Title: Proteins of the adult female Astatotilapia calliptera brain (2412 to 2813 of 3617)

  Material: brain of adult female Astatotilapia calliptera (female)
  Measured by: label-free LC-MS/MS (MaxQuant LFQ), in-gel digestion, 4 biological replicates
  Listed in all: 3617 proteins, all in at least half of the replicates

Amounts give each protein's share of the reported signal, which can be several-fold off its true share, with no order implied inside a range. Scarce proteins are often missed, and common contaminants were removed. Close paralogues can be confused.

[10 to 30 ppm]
gene_name	accession	protein
aak1a	ENSACLP00000013677.1	AP2-associated protein kinase
aarsd1	ENSACLP00000020112.1	alanyl-tRNA synthetase domain
abcb7	ENSACLP00000008844.1	ATP binding cassette subfamily
abhd14a	ENSACLP00000028029.1	abhydrolase domain containin
abhd17b	ENSACLP00000011222.1	abhydrolase domain containi
acbd3	ENSACLP00000023158.1	acyl-CoA binding domain containi
acox1	ENSACLP00000004885.1	acyl-CoA oxidase 1
acsl1a	ENSACLP00000030293.1	acyl-CoA synthetase long chain
adam10a	ENSACLP00000004063.1	ADAM metallopeptidase domain
ADAP1	ENSACLP00000031661.1	arf-GAP with dual PH domain-co
adprhl2	ENSACLP00000037222.1	ADP-ribosylhydrolase like 2
adss1	ENSACLP00000004638.1	adenylosuccinate synthase 1
agfg1a	ENSACLP00000007898.1	arf-GAP domain and FG repeat-
agtpbp1	ENSACLP00000027233.1	cytosolic carboxypeptidase
aif1l	ENSACLP00000041188.1	allograft inflammatory factor 1
aifm4	ENSACLP00000030711.1	apoptosis inducing factor mito
akt1	ENSACLP00000004786.1	AKT serine/threonine kinase 1
ALDH18A1	ENSACLP00000032797.1	delta-1-pyrroline-5-carboxyl
aldob	ENSACLP00000013678.1	fructose-bisphosphate aldolase
amdhd2	ENSACLP00000025779.1	amidohydrolase domain containin
amt	ENSACLP00000028962.1	aminomethyltransferase
ano10a	ENSACLP00000012039.1	anoctamin 10
ap1g2	ENSACLP00000029732.1	AP-1 complex subunit gamma-1-
apip	ENSACLP00000016146.1	APAF1 interacting protein
APOOL	ENSACLP00000035677.1	apolipoprotein O like
aprt	ENSACLP00000009754.1	adenine phosphoribosyltransfera
arfgap2	ENSACLP00000003256.1	ADP ribosylation factor GTPase
arhgap27	ENSACLP00000038703.1	rho GTPase-activating protein
ARHGAP4	ENSACLP00000013345.1	SLIT-ROBO Rho GTPase-activat
arih1	ENSACLP00000024633.1	ariadne RBR E3 ubiquitin prote
armc1	ENSACLP00000038693.1	armadillo repeat containing 1
arpc1b	ENSACLP00000003623.1	actin-related protein 2/3 com
asphd2	ENSACLP00000000629.1	aspartate beta-hydroxylase dom
atcayb	ENSACLP00000016076.1	caytaxin-like
atp2a1l	ENSACLP00000015061.1	sarcoplasmic/endoplasmic ret
atp5l	ENSACLP00000021875.1	ATP synthase, H+ transporting,
atp6v1e1a	ENSACLP00000013139.1	ATPase H+ transporting V1 s
ATP9A	ENSACLP00000026176.1	ATPase phospholipid transportin
atpaf2	ENSACLP00000023311.1	ATP synthase mitochondrial F1
atxn3	ENSACLP00000032778.1	ataxin-3-like
bag1	ENSACLP00000019677.1	BCL2 associated athanogene 1
bag3	ENSACLP00000030374.1	BCL2 associated athanogene 3
bcap29	ENSACLP00000032155.1	B cell receptor associated p
bcas3	ENSACLP00000031397.1	BCAS3 microtubule associated
bcl2l1	ENSACLP00000010478.1	BCL2 like 1
blvra	ENSACLP00000036053.1	biliverdin reductase A
bphl	ENSACLP00000035353.1	biphenyl hydrolase like
bpifcl	ENSACLP00000031756.1	lipopolysaccharide-binding p
BZW1	ENSACLP00000012969.1	basic leucine zipper and W2 dom
c6	ENSACLP00000000241.1	complement component 6
c7b	ENSACLP00000000211.1	complement component C7-like
ca16b	ENSACLP00000016768.1	receptor-type tyrosine-protein
cacnb1	ENSACLP00000001444.1	calcium channel, voltage-depend
cacng2a	ENSACLP00000011723.1	calcium voltage-gated channe
camkvl	ENSACLP00000012677.1	caM kinase-like vesicle-assoc
camlg	ENSACLP00000021734.1	calcium modulating ligand
cart2	ENSACLP00000010731.1	cocaine- and amphetamine-regulat
CARTPT	ENSACLP00000013906.1	cocaine- and amphetamine-reg
castor2	ENSACLP00000034988.1	cytosolic arginine sensor f
cavin1b	ENSACLP00000000803.1	caveolae-associated protein
cbx3a	ENSACLP00000001266.1	chromobox protein homolog 3-li
cd99l2	ENSACLP00000023434.1	CD99 molecule-like 2
cd9a	ENSACLP00000032971.1	CD9 antigen-like
cdc42ep4b	ENSACLP00000039414.1	CDC42 effector protein 4
cds1	ENSACLP00000003695.1	CDP-diacylglycerol synthase (p
cetn2	ENSACLP00000007191.1	caltractin-like
CHMP6	ENSACLP00000030152.1	charged multivesicular body prote
cisd2	ENSACLP00000027151.1	CDGSH iron sulfur domain 2
clec16a	ENSACLP00000014931.1	C-type lectin domain containi
cltb	ENSACLP00000005247.1	clathrin light chain B
cmtm7	ENSACLP00000020116.1	CKLF-like MARVEL transmembran
cnrip1b	ENSACLP00000038744.1	cannabinoid receptor interac
col1a2	ENSACLP00000035735.1	collagen, type I, alpha 2
copz1	ENSACLP00000010221.1	coatomer protein complex subun
coq6	ENSACLP00000034567.1	coenzyme Q6, monooxygenase
cpne4a	ENSACLP00000019421.1	copine 4
cpne5a	ENSACLP00000002958.1	copine-5-like
CSK	ENSACLP00000027573.1	C-terminal Src kinase
csnk1g2a	ENSACLP00000017319.1	casein kinase I
ctcf	ENSACLP00000023155.1	CCCTC-binding factor (zinc finge
ctnnd2b	ENSACLP00000032305.1	catenin delta-2-like
ctsf	ENSACLP00000033084.1	cathepsin L-like
cxadr	ENSACLP00000039276.1	CXADR Ig-like cell adhesion mol
cylda	ENSACLP00000025513.1	CYLD lysine 63 deubiquitinase
dad1	ENSACLP00000031367.1	defender against cell death 1
dap	ENSACLP00000030546.1	death associated protein
dcun1d2a	ENSACLP00000002817.1	DCN1-like protein 1
diabloa	ENSACLP00000004116.1	diablo homolog, mitochondri
dmac2l	ENSACLP00000002793.1	distal membrane arm assembly
dnah2	ENSACLP00000028475.1	dynein, axonemal, heavy chain 2
dnajb4	ENSACLP00000009984.1	DnaJ heat shock protein family
dnajc7	ENSACLP00000003751.1	DnaJ (Hsp40) homolog, subfamily
drg1	ENSACLP00000027364.1	developmentally regulated GTP b
drg2	ENSACLP00000018217.1	developmentally regulated GTP b
DST	ENSACLP00000004719.1	dystonin
dtd1	ENSACLP00000011506.1	D-aminoacyl-tRNA deacylase 1
dtnbb	ENSACLP00000012264.1	dystrobrevin beta-like
ece2b	ENSACLP00000015852.1	endothelin converting enzyme 2
edf1	ENSACLP00000012466.1	endothelial differentiation rel
EEF1D	ENSACLP00000036589.1	eukaryotic translation elongatio
efnb3b	ENSACLP00000027976.1	ephrin B3
eif1axb	ENSACLP00000022708.1	eukaryotic translation initia
eif2a	ENSACLP00000014527.1	eukaryotic translation initiation
eif3jb	ENSACLP00000038954.1	eukaryotic translation initia
EIF4E3	ENSACLP00000033945.1	eukaryotic translation initia
eif5b	ENSACLP00000008177.1	eukaryotic translation initiat
eif6	ENSACLP00000019525.1	eukaryotic translation initiation f
elavl1a	ENSACLP00000013632.1	ELAV-like protein 1
elfn2a	ENSACLP00000014085.1	extracellular leucine-rich re
ENSACLP00000000591.1	ENSACLP00000000591.1	
ENSACLP00000001818.1	ENSACLP00000001818.1	CXADR-like membrane protein
ENSACLP00000001841.1	ENSACLP00000001841.1	serum paraoxonase/arylesterase 2-like
ENSACLP00000003098.1	ENSACLP00000003098.1	
ENSACLP00000003518.1	ENSACLP00000003518.1	
ENSACLP00000004417.1	ENSACLP00000004417.1	
ENSACLP00000005103.1	ENSACLP00000005103.1	oxysterol binding protein
ENSACLP00000006026.1	ENSACLP00000006026.1	protein phosphatase 1H-like
ENSACLP00000006930.1	ENSACLP00000006930.1	
ENSACLP00000008357.1	ENSACLP00000008357.1	serine/arginine-rich splicing factor 1
ENSACLP00000008605.1	ENSACLP00000008605.1	nucleoredoxin
ENSACLP00000009141.1	ENSACLP00000009141.1	
ENSACLP00000010860.1	ENSACLP00000010860.1	tumor suppressor candidate 5 homolog
ENSACLP00000011000.1	ENSACLP00000011000.1	
ENSACLP00000012048.1	ENSACLP00000012048.1	putative monooxygenase p33MONOX
ENSACLP00000013993.1	ENSACLP00000013993.1	
ENSACLP00000014441.1	ENSACLP00000014441.1	40S ribosomal protein S27
ENSACLP00000015347.1	ENSACLP00000015347.1	
ENSACLP00000016684.1	ENSACLP00000016684.1	TRPM8 channel-associated factor homolog
ENSACLP00000019539.1	ENSACLP00000019539.1	
ENSACLP00000019838.1	ENSACLP00000019838.1	disco-interacting protein 2 homolog C-like
ENSACLP00000020513.1	ENSACLP00000020513.1	calcium/calmodulin-dependent 3,5-cyclic nucleo
ENSACLP00000021245.1	ENSACLP00000021245.1	
ENSACLP00000025864.1	ENSACLP00000025864.1	G1 to S phase transition 1
ENSACLP00000028315.1	ENSACLP00000028315.1	sperm autoantigenic protein 17
ENSACLP00000029994.1	ENSACLP00000029994.1	guanine nucleotide-binding protein G(I)/G(S)/G(O) s
ENSACLP00000030038.1	ENSACLP00000030038.1	
ENSACLP00000030326.1	ENSACLP00000030326.1	casein kinase 2 alpha 2
ENSACLP00000030493.1	ENSACLP00000030493.1	
ENSACLP00000032300.1	ENSACLP00000032300.1	histamine N-methyltransferase-like
ENSACLP00000033424.1	ENSACLP00000033424.1	kinesin light chain 1-like
ENSACLP00000034764.1	ENSACLP00000034764.1	
ENSACLP00000035917.1	ENSACLP00000035917.1	large neutral amino acids transporter small subu
ENSACLP00000036645.1	ENSACLP00000036645.1	
ENSACLP00000036695.1	ENSACLP00000036695.1	cholesterol 24-hydroxylase-like
ENSACLP00000038150.1	ENSACLP00000038150.1	
ENSACLP00000039154.1	ENSACLP00000039154.1	emerin
ENSACLP00000039250.1	ENSACLP00000039250.1	ubiquitin-conjugating enzyme E2 variant 1
ENSACLP00000039339.1	ENSACLP00000039339.1	solute carrier family 25 member 24
ENSACLP00000041063.1	ENSACLP00000041063.1	apolipoprotein A-I-like
ephb2b	ENSACLP00000003834.1	ephrin type-B receptor 2
epn1	ENSACLP00000033201.1	epsin-1-like
esyt2a	ENSACLP00000000574.1	extended synaptotagmin-2-A-like
evla	ENSACLP00000029354.1	ena/VASP-like protein
farp1	ENSACLP00000035756.1	FERM, ARHGEF and pleckstrin do
fbxl16	ENSACLP00000015958.1	F-box and leucine rich repea
fech	ENSACLP00000003211.1	ferrochelatase
fgfbp3	ENSACLP00000002215.1	fibroblast growth factor bin
fkbp1b	ENSACLP00000037863.1	FKBP prolyl isomerase 1B
gabbr1a	ENSACLP00000015869.1	gamma-aminobutyric acid typ
gabrb3	ENSACLP00000040870.1	gamma-aminobutyric acid recep
gabrg2	ENSACLP00000017824.1	gamma-aminobutyric acid type
gamt	ENSACLP00000034416.1	guanidinoacetate N-methyltransf
gcn1	ENSACLP00000001083.1	GCN1 activator of EIF2AK4
GDE1	ENSACLP00000041182.1	glycerophosphodiester phosphodi
gga1	ENSACLP00000023345.1	ADP-ribosylation factor-binding pr
GGT7	ENSACLP00000039152.1	glutathione hydrolase 7-like
glg1b	ENSACLP00000013774.1	Golgi apparatus protein 1-like
gmpr	ENSACLP00000022677.1	guanosine monophosphate reducta
gpc2	ENSACLP00000006063.1	glypican 2
gpx1a	ENSACLP00000018657.1	glutathione peroxidase 1a
gsk3aa	ENSACLP00000031037.1	glycogen synthase kinase-3 beta
GUCY1A2	ENSACLP00000033677.1	guanylate cyclase 1 soluble
gys1	ENSACLP00000010715.1	glycogen synthase 1
h1-0	ENSACLP00000017385.1	histone H1.0-B
hbs1l	ENSACLP00000015369.1	HBS1 like translational GTPase
hcn1	ENSACLP00000006583.1	hyperpolarization activated cycl
hdac11	ENSACLP00000038288.1	histone deacetylase 11
hip1rb	ENSACLP00000035105.1	huntingtin-interacting protei
hnmt	ENSACLP00000032275.1	histamine N-methyltransferase-l
htatip2	ENSACLP00000002626.1	HIV-1 Tat interactive protein
ift27	ENSACLP00000011713.1	intraflagellar transport 27
inpp5f	ENSACLP00000030271.1	inositol polyphosphate-5-phosp
iqsec3a	ENSACLP00000035479.1	IQ motif and Sec7 domain Ar
itsn1	ENSACLP00000000836.1	intersectin 1 (SH3 domain prot
jam3b	ENSACLP00000003876.1	junctional adhesion molecule C-l
josd2	ENSACLP00000031972.1	Josephin domain containing 2
l2hgdh	ENSACLP00000002749.1	L-2-hydroxyglutarate dehydro
lama4	ENSACLP00000028180.1	laminin subunit alpha 4
lamtor1	ENSACLP00000011513.1	late endosomal/lysosomal ada
lap3	ENSACLP00000039353.1	leucine aminopeptidase 3
lgi1b	ENSACLP00000018839.1	leucine rich glioma inactivate
lipf	ENSACLP00000023884.1	lysosomal acid lipase/cholesteryl e
lmna	ENSACLP00000015248.1	lamin A/C
lrp1ab	ENSACLP00000009784.1	low density lipoprotein rece
lrrc20	ENSACLP00000007440.1	leucine rich repeat containin
lrsam1	ENSACLP00000007760.1	leucine rich repeat and steri
lsm12b	ENSACLP00000039014.1	LSM12 homolog
lsm3	ENSACLP00000002504.1	LSM3 homolog, U6 small nuclear
lsm6	ENSACLP00000037901.1	LSM6 homolog, U6 small nuclear R
lsm7	ENSACLP00000031100.1	LSM7 homolog, U6 small nuclear RNA
luc7l	ENSACLP00000018994.1	LUC7-like (S. cerevisiae)
lum	ENSACLP00000033184.1	lumican
lzic	ENSACLP00000038363.1	leucine zipper and CTNNBIP1 dom
magi1a	ENSACLP00000036013.1	membrane associated guanylate
magi2b	ENSACLP00000039967.1	membrane-associated guanylate
map7d1a	ENSACLP00000000102.1	MAP7 domain containing 1a
metap2b	ENSACLP00000023303.1	methionine aminopeptidase 2-
METTL7A	ENSACLP00000001811.1	methyltransferase-like prote
mlec	ENSACLP00000000542.1	malectin
mogs	ENSACLP00000031032.1	mannosyl-oligosaccharide glucos
mpdu1b	ENSACLP00000019182.1	mannose-P-dolichol utilization
mrpl12	ENSACLP00000033895.1	mitochondrial ribosomal prote
mtor	ENSACLP00000018362.1	mechanistic target of rapamyci
ncln	ENSACLP00000031940.1	nicalin
ndufa3	ENSACLP00000031107.1	NADH:ubiquinone oxidoreducta
nif3l1	ENSACLP00000014388.1	NGG1 interacting factor 3 lik
npc2	ENSACLP00000035355.1	Niemann-Pick disease, type C2
npm3	ENSACLP00000011472.1	nucleophosmin/nucleoplasmin 3
NRP1	ENSACLP00000002775.1	neuropilin-1a-like
nrp2a	ENSACLP00000041394.1	neuropilin 2
NT5M	ENSACLP00000031396.1	5,3-nucleotidase, mitochondria
osbp	ENSACLP00000039877.1	oxysterol-binding protein 1-lik
osgep	ENSACLP00000027051.1	O-sialoglycoprotein endopeptida
pald1a	ENSACLP00000007509.1	phosphatase domain containing
pcdh1a	ENSACLP00000012199.1	protocadherin-1-like
pcdh2ac	ENSACLP00000015966.1	protocadherin alpha-C2-like
pdap1b	ENSACLP00000015198.1	PDGFA associated protein 1
pfdn5	ENSACLP00000001046.1	prefoldin subunit 5
pfkpa	ENSACLP00000018378.1	phosphofructokinase, platelet a
pgam2	ENSACLP00000034560.1	phosphoglycerate mutase 2
pgam5	ENSACLP00000029438.1	PGAM family member 5, mitochondr
pggt1b	ENSACLP00000025792.1	protein geranylgeranyltransf
phkb	ENSACLP00000031911.1	phosphorylase kinase regulatory
phkg2	ENSACLP00000018241.1	phosphorylase kinase catalytic
pi4kaa	ENSACLP00000035467.1	phosphatidylinositol 4-kinase
pigs	ENSACLP00000032030.1	phosphatidylinositol glycan an
pin4	ENSACLP00000003056.1	peptidylprolyl cis/trans isomera
pitpnm3	ENSACLP00000009481.1	PITPNM family member 3
plpp3	ENSACLP00000019831.1	phospholipid phosphatase 3
PLPP6	ENSACLP00000018193.1	phospholipid phosphatase 6
plxnb1b	ENSACLP00000039184.1	plexin b1b
plxnb2a	ENSACLP00000020066.1	plexin b2a
plxnb2b	ENSACLP00000039914.1	plexin-B2-like
pmpcb	ENSACLP00000017848.1	peptidase, mitochondrial processi
POLR2E	ENSACLP00000007737.1	RNA polymerase II subunit E
polr2h	ENSACLP00000038911.1	RNA polymerase II subunit H
ppic	ENSACLP00000036610.1	peptidylprolyl isomerase C
ppm1g	ENSACLP00000013164.1	protein phosphatase, Mg2+/Mn2+
ppp1r11	ENSACLP00000027453.1	protein phosphatase 1 regul
ppp1r14aa	ENSACLP00000004985.1	protein phosphatase 1 regula
PPP1R1A	ENSACLP00000025755.1	protein phosphatase 1 regulator
ppp1r9bb	ENSACLP00000039301.1	protein phosphatase 1 regulato
ppp6r3	ENSACLP00000023494.1	protein phosphatase 6 regulato
preb	ENSACLP00000008257.1	prolactin regulatory element bin
prkaa2	ENSACLP00000019791.1	protein kinase AMP-activated c
prkcba	ENSACLP00000000632.1	protein kinase C beta type-li
prkceb	ENSACLP00000041143.1	protein kinase C epsilon typ
prmt5	ENSACLP00000029841.1	protein arginine methyltransf
prrc1	ENSACLP00000013361.1	proline rich coiled-coil 1
prune	ENSACLP00000023522.1	prune exopolyphosphatase 1
psen1	ENSACLP00000000448.1	presenilin-1-like
psmd9	ENSACLP00000034385.1	proteasome 26S subunit, non-A
psmg2	ENSACLP00000021385.1	proteasome assembly chaperone
psmg3	ENSACLP00000007320.1	proteasome assembly chaperone 3
PTPRD	ENSACLP00000002378.1	protein tyrosine phosphatase r
pvalb8	ENSACLP00000041557.1	parvalbumin, thymic CPV3-like
rab11ba	ENSACLP00000007973.1	ras-related protein Rab-11B-li
rab24	ENSACLP00000023428.1	RAB24, member RAS oncogene fa
rab6bb	ENSACLP00000039271.1	ras-related protein Rab-6B-li
RAB9A	ENSACLP00000009735.1	RAB9A, member RAS oncogene fa
rabgap1	ENSACLP00000034142.1	RAB GTPase activating protei
rabl6b	ENSACLP00000009819.1	RAB, member RAS oncogene famil
rae1	ENSACLP00000028801.1	ribonucleic acid export 1
ralgapa1	ENSACLP00000036642.1	Ral GTPase activating prote
ralgapb	ENSACLP00000019843.1	Ral GTPase activating protei
ranbp3b	ENSACLP00000014704.1	RAN binding protein 3
rap2c	ENSACLP00000026841.1	ras-related protein Rap-2c
rasgrf2b	ENSACLP00000017914.1	Ras protein specific guanin
rasgrp2	ENSACLP00000016506.1	RAS guanyl releasing protein 2
rcan3	ENSACLP00000023390.1	RCAN family member 3
rhogc	ENSACLP00000007513.1	ras homolog gene family, member
RIMBP2	ENSACLP00000030739.1	RIMS binding protein 2
romo1	ENSACLP00000012043.1	reactive oxygen species modula
rpap1	ENSACLP00000028164.1	RNA polymerase II associated p
rpl10	ENSACLP00000000654.1	60S ribosomal protein L10
rpl13a	ENSACLP00000024327.1	ribosomal protein L13a
rpl15	ENSACLP00000026253.1	ribosomal protein L15
RPL27A	ENSACLP00000032852.1	ribosomal protein L27a
rpl28	ENSACLP00000041477.1	ribosomal protein L28
rpl32	ENSACLP00000036915.1	ribosomal protein L32
rpl34	ENSACLP00000034596.1	ribosomal protein L34
rpl35a	ENSACLP00000014301.1	ribosomal protein L35a
rpl36	ENSACLP00000030531.1	ribosomal protein L36
rpl6	ENSACLP00000016215.1	ribosomal protein L6
rpl7	ENSACLP00000036537.1	ribosomal protein L7
rpl8	ENSACLP00000037957.1	ribosomal protein L8
rps23	ENSACLP00000014839.1	ribosomal protein S23
rps8a	ENSACLP00000009147.1	ribosomal protein S8a
rtn4ip1	ENSACLP00000026351.1	reticulon 4 interacting prote
s100a10a	ENSACLP00000014601.1	protein S100-A10-like
s1pr1	ENSACLP00000031281.1	sphingosine-1-phosphate receptor
sarm1	ENSACLP00000031348.1	sterile alpha and TIR motif co
SCYL1	ENSACLP00000024537.1	SCY1 like pseudokinase 1
SCYL2	ENSACLP00000032956.1	SCY1 like pseudokinase 2
sdr16c5a	ENSACLP00000035962.1	short chain dehydrogenase/
sdr39u1	ENSACLP00000007857.1	short chain dehydrogenase/redu
sec31a	ENSACLP00000037388.1	SEC31 homolog A, COPII coat c
SEMA4D	ENSACLP00000009942.1	semaphorin 4D
sephs2	ENSACLP00000009149.1	selenophosphate synthetase 2
sepsecs	ENSACLP00000000538.1	Sep (O-phosphoserine) tRNA:Se
serpinc1	ENSACLP00000031331.1	serpin family C member 1
serping1	ENSACLP00000025462.1	plasma protease C1 inhibitor
sf3b2	ENSACLP00000021811.1	splicing factor 3b subunit 2
sgip1b	ENSACLP00000018490.1	SH3GL interacting endocytic
sh3gl3a	ENSACLP00000038410.1	SH3-domain GRB2-like 3a
sh3glb1a	ENSACLP00000020970.1	endophilin-B1-like
shank2a	ENSACLP00000003777.1	SH3 and multiple ankyrin repea
si:ch211-152c8.4	ENSACLP00000027339.1	LYR motif containin
si:ch211-160o17.2	ENSACLP00000007083.1	inositol polyphosp
si:ch211-208k15.1	ENSACLP00000004338.1	t-SNARE domain contain
si:ch211-66e2.5	ENSACLP00000027737.1	hemicentin-2-like
si:dkey-224e22.2	ENSACLP00000000597.1	beta-galactosidase-
si:dkey-40c11.2	ENSACLP00000008459.1	si:dkey-40c11.2
si:dkeyp-9d4.3	ENSACLP00000000806.1	caskin-2-like
slc20a2	ENSACLP00000012855.1	solute carrier family 20 membe
SLC24A2	ENSACLP00000000289.1	solute carrier family 24 memb
slc30a9	ENSACLP00000005318.1	solute carrier family 30 mem
slc38a3a	ENSACLP00000035774.1	sodium-coupled neutral amino
slc4a8	ENSACLP00000002160.1	electroneutral sodium bicarbo
slc7a5	ENSACLP00000030751.1	solute carrier family 7 member 5
SLC9A3R1	ENSACLP00000036727.1	Na(+)/H(+) exchange regulat
smpd2b	ENSACLP00000033777.1	sphingomyelin phosphodiesterase
smu1a	ENSACLP00000022139.1	WD40 repeat-containing protein SM
snap29	ENSACLP00000015114.1	synaptosome associated protei
snx1b	ENSACLP00000018910.1	sorting nexin 1b
snx4	ENSACLP00000025881.1	sorting nexin-4-like
sorbs1	ENSACLP00000029351.1	sorbin and SH3 domain containin
soul5l	ENSACLP00000009058.1	heme-binding protein soul5, li
spartb	ENSACLP00000037458.1	spartin-like
spata20	ENSACLP00000030144.1	spermatogenesis associated 2
srgap2	ENSACLP00000008270.1	SLIT-ROBO Rho GTPase activati
srp68	ENSACLP00000004785.1	signal recognition particle 68
srsf7a	ENSACLP00000021632.1	serine and arginine rich splici
stat3	ENSACLP00000004636.1	signal transducer and activator
stk3	ENSACLP00000021783.1	serine/threonine kinase 3
stk38l	ENSACLP00000023779.1	serine/threonine-protein ki
strada	ENSACLP00000037223.1	STE20 related adaptor alpha
strn3	ENSACLP00000024861.1	striatin 3
strn4	ENSACLP00000026279.1	striatin, calmodulin binding p
sumo3b	ENSACLP00000016920.1	small ubiquitin-related modif
sybl1	ENSACLP00000035120.1	vesicle associated membrane pr
syncripl	ENSACLP00000025563.1	heterogeneous nuclear ribon
syngap1b	ENSACLP00000013559.1	synaptic Ras GTPase activat
syngr3b	ENSACLP00000000338.1	synaptogyrin-3-like
syt7b	ENSACLP00000039524.1	synaptotagmin-7-like
taf15	ENSACLP00000010567.1	TAF15 RNA polymerase II, TATA
tardbpl	ENSACLP00000037706.1	TAR DNA binding protein, lik
tbcc	ENSACLP00000039775.1	tubulin folding cofactor C
tbk1	ENSACLP00000012618.1	TANK binding kinase 1
tenm4	ENSACLP00000034632.1	teneurin transmembrane protein
th	ENSACLP00000004060.1	tyrosine hydroxylase
tigarb	ENSACLP00000029937.1	fructose-2,6-bisphosphatase T
timm50	ENSACLP00000018260.1	translocase of inner mitochond
tkta	ENSACLP00000029715.1	transketolase-like
tm9sf3	ENSACLP00000028728.1	transmembrane 9 superfamily mem
tmco1	ENSACLP00000039980.1	transmembrane and coiled-coil
tmed9	ENSACLP00000024697.1	transmembrane p24 trafficking
tmem163b	ENSACLP00000040620.1	transmembrane protein 163-l
tmem256	ENSACLP00000027164.1	transmembrane protein 256
tmem38a	ENSACLP00000036170.1	transmembrane protein 38A
tmsb2	ENSACLP00000001211.1	thymosin beta 2
tp53bp1	ENSACLP00000010589.1	tumor protein p53 binding prote
tph2	ENSACLP00000031544.1	tryptophan hydroxylase 2
trappc11	ENSACLP00000006533.1	trafficking protein particle co
trappc4	ENSACLP00000002822.1	trafficking protein particl
TRAPPC5	ENSACLP00000002172.1	trafficking protein particle
trappc8	ENSACLP00000007784.1	trafficking protein particl
triob	ENSACLP00000025955.1	trio Rho guanine nucleotide ex
tubg1	ENSACLP00000005615.1	tubulin gamma 1
tymp	ENSACLP00000016477.1	thymidine phosphorylase
u2af1	ENSACLP00000036652.1	splicing factor U2AF 35 kDa s
UBR1	ENSACLP00000032831.1	ubiquitin protein ligase E3 com
USP24	ENSACLP00000020174.1	ubiquitin specific peptidase 24
vma21	ENSACLP00000006421.1	vacuolar ATPase assembly factor
VPS13B	ENSACLP00000015916.1	vacuolar protein sorting 13 ho
vps52	ENSACLP00000016256.1	VPS52 subunit of GARP complex
wbp2nl	ENSACLP00000024709.1	WBP2 N-terminal like
wdr26b	ENSACLP00000012678.1	WD repeat domain 26b
wdr48b	ENSACLP00000027363.1	WD repeat domain 48
wdr54	ENSACLP00000008984.1	WD repeat domain 54
wdr61	ENSACLP00000036578.1	WD repeat domain 61
WDR77	ENSACLP00000034205.1	WD repeat domain 77
zfyve19	ENSACLP00000004983.1	zinc finger FYVE-type conta
zgc:101679	ENSACLP00000014223.1	factor VIII intron 22 prot
zgc:103438	ENSACLP00000007400.1	
zgc:103586	ENSACLP00000014164.1	
zgc:110329	ENSACLP00000008242.1	tetraspanin-15-like
zgc:114045	ENSACLP00000009175.1	arf-GAP domain and FG rep
zgc:136971	ENSACLP00000029047.1	acylamino-acid-releasing
zgc:158316	ENSACLP00000024728.1	family with sequence sim
zgc:158689	ENSACLP00000031041.1	brain-specific angiogenes
zgc:77938	ENSACLP00000014737.1	alcohol dehydrogenase class-3